lsm4 U6 snRNA-associated Sm-like protein LSm4, Danio rerio

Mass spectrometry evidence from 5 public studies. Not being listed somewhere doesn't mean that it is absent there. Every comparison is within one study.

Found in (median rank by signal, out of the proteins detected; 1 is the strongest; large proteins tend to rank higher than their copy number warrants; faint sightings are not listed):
• sperm | no. 920 of 4700 (1 study)
• PAC2 cells | no. 1700 of 6400 (1 study)
• larval trunk | no. 1700 of 5700 (1 study)
• liver | no. 1700 of 5200 (1 study)
• ventricle | no. 2100 of 5000 (1 study)
• atrium | no. 2300 of 5300 (1 study)